== Sus scrofa prostaglandin E synthase 3 isoform X2 (XP_005663949.1) ==

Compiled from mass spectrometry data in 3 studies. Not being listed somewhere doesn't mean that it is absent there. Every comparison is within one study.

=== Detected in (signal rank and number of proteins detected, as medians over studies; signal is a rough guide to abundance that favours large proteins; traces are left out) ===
muscle satellite cells — #360 of 2700 (1 study)
skeletal muscle (thigh) — #550 of 1700 (1 study)
skeletal muscle (upper arm) — #590 of 1600 (1 study)
skeletal muscle — #660 of 1800 (2 studies, 640 to 690)
heart — #700 of 1700 (1 study)
triceps brachii muscle — #580 of 950 (1 study)